**Copper chloride rescue of BCS-treated human SEM leukemia cells: polar metabolite changes**

BCS chelates copper and, over time, impairs copper-dependent enzymes such as cytochrome c oxidase in the mitochondrial respiratory chain. To test whether its effects are due to copper loss, SEM leukemia cells were grown for 14 days with 50 µM BCS plus 50 µM copper(II) chloride, or with BCS alone. Polar metabolites were compared by targeted HILIC LC-MS.

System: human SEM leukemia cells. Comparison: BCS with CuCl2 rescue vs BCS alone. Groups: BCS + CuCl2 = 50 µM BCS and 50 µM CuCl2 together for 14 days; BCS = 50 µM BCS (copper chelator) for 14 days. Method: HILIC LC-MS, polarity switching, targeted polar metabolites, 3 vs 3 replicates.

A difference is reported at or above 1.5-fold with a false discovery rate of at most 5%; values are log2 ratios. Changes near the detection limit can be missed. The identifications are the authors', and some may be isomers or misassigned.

Of 92 compounds tested, 17 were higher and 15 lower in “BCS + CuCl2” than in “BCS”.

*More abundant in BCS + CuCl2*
metabolite,log2 fold change
UTP,+3.2
Citric acid,+2.8
CTP,+2.7
cis-Aconitic acid,+2.5
UDP-GlcNAc,+2.4
Saccharopine,+1.7
2-Oxoglutaric acid,+1.6
Phosphoenolpyruvic acid,+1.5
3-Methyl-2-oxovaleric acid,+1.4
UDP,+1.3
N-Acetylmethionine,+1.2
CDP,+1.2
Aspartic acid,+1.2
Pantothenic acid,+0.9
5'-Methylthioadenosine,+0.8
3-Phosphoglyceric acid,+0.8
Betaine,+0.6

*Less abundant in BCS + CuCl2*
name,log2 fold change
Ureidosuccinic acid,-4.9
GMP,-3.0
IMP,-2.8
Glycerol 3-phosphate,-2.6
Succinic acid,-2.3
Sedoheptulose 7-phosphate,-2.1
AMP,-1.7
Fructose 6-phosphate or Glucose 1-phosphate,-1.4
GDP,-1.3
NADH,-0.9
Phosphocreatine,-0.7
Glucose 6-phosphate,-0.7
Serine,-0.7
Palmitic acid,-0.6
Cystine,-0.6

Adding copper largely reverses the effects of BCS. Ureidosuccinic acid falls about 29-fold, and IMP, GMP, succinate and glycerol 3-phosphate drop. UTP, CTP, UDP-GlcNAc, citrate, cis-aconitate, 2-oxoglutarate and aspartate rise back toward the levels seen without chelator.